**Staphylococcus aureus SAUSA300_1052 – Fibrinogen-binding protein**

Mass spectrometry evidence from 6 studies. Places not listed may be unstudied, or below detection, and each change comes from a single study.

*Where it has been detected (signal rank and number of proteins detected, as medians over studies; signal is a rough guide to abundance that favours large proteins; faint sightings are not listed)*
• cultured cells [#800 of 1400 (3 studies, 390 to 1300)]

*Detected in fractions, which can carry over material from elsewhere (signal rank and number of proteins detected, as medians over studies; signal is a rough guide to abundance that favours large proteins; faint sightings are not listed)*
• cultured cells, culture medium [#100 of 950 (2 studies, 66 to 140)]

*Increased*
• 16 h vs 3 h of growth [cells of Staphylococcus aureus USA300 LAC grown in TSB]: 2.6× (n=4)
• cefazolin (16 µg/mL) vs untreated [Staphylococcus aureus USA300 JE2 cultures in BHI broth]: 5.8× (n=3)

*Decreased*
• xdrA mutant vs wild type, stationary phase (15 h) [secreted proteins (TCA-precipitated culture supernatant) of Staphylococcus aureus USA300 LAC grown in TSB for 15 h]: 2.8× (n=3)
• 6 µM L15 (5 h) vs DMSO [Staphylococcus aureus USA300 Lac (JE2) cells]: 2.7× (n=4)
• growth on bovine serum vs growth on BHI [Staphylococcus aureus JE2 (MRSA) cultures grown on agar]: 4.5× (n=5)
• growth in milk vs growth on BHI [Staphylococcus aureus JE2 (MRSA) cultures grown on agar]: 4.5× (n=5)